**Not10 (CCR4-NOT transcription complex subunit 10) in Drosophila melanogaster**

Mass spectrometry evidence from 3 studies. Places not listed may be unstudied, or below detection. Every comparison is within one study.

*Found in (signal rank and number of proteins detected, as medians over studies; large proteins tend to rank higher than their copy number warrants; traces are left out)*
prepupa; rank 3000 of 6900 (1 study)
S2R+ cells; rank 2500 of 4200 (1 study)
larva; rank 2800 of 5000 (1 study)

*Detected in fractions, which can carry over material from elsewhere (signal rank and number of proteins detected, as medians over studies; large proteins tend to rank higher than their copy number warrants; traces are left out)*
S2 cells, lipid droplets; rank 970 of 4100 (1 study)